Gallus gallus P3H3, Procollagen-proline 3-dioxygenase

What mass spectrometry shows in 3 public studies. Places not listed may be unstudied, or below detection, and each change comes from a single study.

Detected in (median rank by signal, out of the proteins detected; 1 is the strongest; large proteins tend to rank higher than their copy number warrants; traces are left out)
  chondrogenic micromass culture	no. 1800 of 5900 (1 study)
  embryonic fibroblasts	no. 1300 of 2300 (1 study)

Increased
  day 15 vs day 1 of chondrogenic culture, in chondrogenic micromass cultures from chicken embryonic limb bud chondroprogenitor cells: 2.1-fold (n=3)
  day 6 vs day 1 of chondrogenic culture, in chondrogenic micromass cultures from chicken embryonic limb bud chondroprogenitor cells: 2.1-fold (n=3)

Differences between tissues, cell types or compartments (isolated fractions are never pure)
  migrasomes (collagen) vs cell body, in Gallus gallus embryo cells: 2.8-fold higher (n=3)
  migrasomes (trypsin) vs cell body, in Gallus gallus embryo cells: 2.8-fold higher (n=2)